**Cilia- and flagella-associated protein 44 (CFAP44) in Trypanosoma brucei**

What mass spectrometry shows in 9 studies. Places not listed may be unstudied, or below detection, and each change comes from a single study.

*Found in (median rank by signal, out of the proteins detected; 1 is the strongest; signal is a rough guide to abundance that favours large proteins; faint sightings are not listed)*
  bloodstream form: rank 930 of 3900 (1 study)
  bloodstream-form parasites (Trypanosoma brucei brucei with Mus musculus): rank 1300 of 5300 (1 study)
  cultured cells: rank 1300 of 3500 (7 studies, 950 to 2300)